Title: Escherichia coli Multiple antibiotic resistance protein MarA (marA)

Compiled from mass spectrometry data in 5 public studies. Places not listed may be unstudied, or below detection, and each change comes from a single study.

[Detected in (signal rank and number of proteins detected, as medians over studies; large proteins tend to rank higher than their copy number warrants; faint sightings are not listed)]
- cultured cells — #1300 of 2100 (4 studies, 800 to 1900)

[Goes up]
- 90 min outgrowth vs stationary phase (0 min) [Escherichia coli K-12 cells growing in LB]: quantified only in 90 min (n=2)

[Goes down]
- carbon starvation (4 h in M9 salts without carbon) vs exponential growth in LB [Escherichia coli K-12 cultures grown in LB]: quantified only in exponential (n=2)